== Chlorocebus sabaeus ANP32A Acidic nuclear phosphoprotein 32 family member A ==

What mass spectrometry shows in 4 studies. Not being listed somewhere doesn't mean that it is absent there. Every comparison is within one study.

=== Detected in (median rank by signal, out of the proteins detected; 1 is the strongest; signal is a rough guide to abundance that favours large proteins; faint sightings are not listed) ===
• Vero E6 cells  rank 360 of 5100 (2 studies, 340 to 390)
• Vero E6 cells (Chlorocebus sabaeus with Severe acute respiratory syndrome coronavirus 2)  rank 450 of 4400 (3 studies, 350 to 870)
• COS-7 cells  rank 1200 of 7900 (1 study)